SLC16A3, Monocarboxylate transporter 4, Gallus gallus [P57788]

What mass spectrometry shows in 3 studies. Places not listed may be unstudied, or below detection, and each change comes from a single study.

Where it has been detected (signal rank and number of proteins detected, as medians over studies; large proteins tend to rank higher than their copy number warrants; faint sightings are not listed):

* embryonic fibroblasts — no. 1200 of 2300 (1 study)
* brain — no. 2400 of 6300 (1 study)

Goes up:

* day 15 vs day 1 of chondrogenic culture [chondrogenic micromass cultures from chicken embryonic limb bud chondroprogenitor cells]: 18-fold (n=3)
* day 6 vs day 1 of chondrogenic culture [chondrogenic micromass cultures from chicken embryonic limb bud chondroprogenitor cells]: 4.5-fold (n=3)